Rattus norvegicus Adenylosuccinate synthetase isozyme 2 (Adss) [D4AEP0]

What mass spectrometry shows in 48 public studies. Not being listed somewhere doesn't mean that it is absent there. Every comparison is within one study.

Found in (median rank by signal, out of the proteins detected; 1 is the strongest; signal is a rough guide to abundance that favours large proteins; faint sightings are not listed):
* heart primordium	no. 420 of 7200 (1 study)
* NR8383 cells	no. 560 of 6000 (1 study)
* primitive heart tube	no. 710 of 7100 (1 study)
* RCS cells	no. 500 of 3400 (1 study)
* astrocytes	no. 580 of 3700 (1 study)
* medial prefrontal cortex	no. 700 of 4500 (1 study)
* thymus	no. 730 of 3800 (1 study)
* cultured neuronal cells	no. 950 of 6300 (1 study)
* frontal cortex	no. 970 of 5800 (2 studies, 680 to 1300)
* cardiomyocytes	no. 890 of 4200 (2 studies, 840 to 940)
* PC12 cells	no. 820 of 3600 (1 study)
* C6 cells	no. 400 of 770 (1 study)
* nucleus accumbens	no. 970 of 4600 (1 study)
* cerebellar white matter	no. 1000 of 4900 (1 study)
* INS-1 cells	no. 1100 of 5000 (1 study)
* cardiac fibroblasts	no. 790 of 2800 (1 study)
* kidney	no. 1100 of 5100 (3 studies, 1000 to 1400)
* hippocampus	no. 1200 of 4400 (7 studies, 820 to 1800)
* lung	no. 1300 of 5100 (1 study)
* neurointermediate lobe of pituitary	no. 1600 of 7400 (2 studies, 1200 to 2000)
* brain	no. 1100 of 3600 (4 studies, 910 to 2100)
* medial amygdala	no. 1300 of 4500 (1 study)
* R28 cells	no. 1300 of 4200 (1 study)
* liver	no. 1200 of 3500 (6 studies, 470 to 2200)
* spermatids	no. 1300 of 4200 (1 study)
* urine	no. 920 of 1900 (1 study)
* testis	no. 1400 of 4400 (2 studies, 1300 to 1600)
* cortical neurons	no. 1300 of 3300 (2 studies, 1200 to 1400)
* spermatocytes	no. 1600 of 4300 (1 study)
* ovary	no. 1200 of 2400 (1 study)
* cerebellum molecular layer	no. 1900 of 5100 (1 study)
* Sertoli cells	no. 1800 of 4400 (1 study)
* neocortex	no. 1500 of 3300 (1 study)
* primary hepatocytes	no. 1500 of 2200 (1 study)
* oligodendrocyte precursor cells	no. 2200 of 3400 (1 study)
* skeletal muscle	no. 2200 of 3400 (1 study)
* right atrium	no. 2900 of 5700 (1 study)
* left atrium	no. 3100 of 5600 (1 study)
* left ventricle	no. 3300 of 5400 (1 study)
* right ventricle	no. 3300 of 5300 (1 study)
* heart	no. 3900 of 6700 (1 study)

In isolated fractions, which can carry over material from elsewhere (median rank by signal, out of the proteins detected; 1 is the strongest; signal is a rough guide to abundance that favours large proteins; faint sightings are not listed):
* cultured neuronal cells, culture medium	no. 530 of 2900 (1 study)
* frontal cortex, synaptosomes	no. 900 of 6700 (1 study)
* hippocampus, synaptoneurosomes	no. 790 of 3800 (1 study)
* L6 myoblasts, membranes	no. 1700 of 6200 (1 study)

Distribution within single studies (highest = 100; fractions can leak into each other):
* kidney 100, lung 63, testis 54, skeletal muscle 27
* tumor cell spheroids 100, angiotumoroids 90, microvascular fragment spheroids 39

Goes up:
* angiotumoroid (tumor cells plus microvascular fragments) vs microvascular fragment spheroid — angiotumoroids of primary rat breast tumor cells co-cultured with adipose-derived microvascular fragments in low-attachment culture vs spheroids of rat adipose-derived microvascular fragments grown in low-attachment culture — 2.3× (n=4)
* Tbx18 transduction vs GFP transduction — neonatal rat ventricular myocytes in culture — 1.6× (n=5)

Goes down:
* 3 days of differentiation vs undifferentiated myoblasts — membrane-enriched fraction of rat L6 myoblast cell line differentiated into myotubes — 1.6× (n=3)
* 7-day myotubes vs undifferentiated myoblasts — membrane-enriched fraction of rat L6 myoblast cell line differentiated into myotubes — 1.8× (n=3)
* pork protein diet vs casein diet — liver of male Sprague-Dawley rats — 2.3× (n=10)
* Torin1 vs untreated, Fam134a knockout — rat RCS chondrosarcoma cells — 1.5× (n=4)

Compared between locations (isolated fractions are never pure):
* lung vs kidney — Rattus norvegicus — 1.7× lower (n=4)
* leg muscle vs kidney — Rattus norvegicus — 3.3× lower (n=4)
* testis vs kidney — Rattus norvegicus — 1.8× lower (n=4)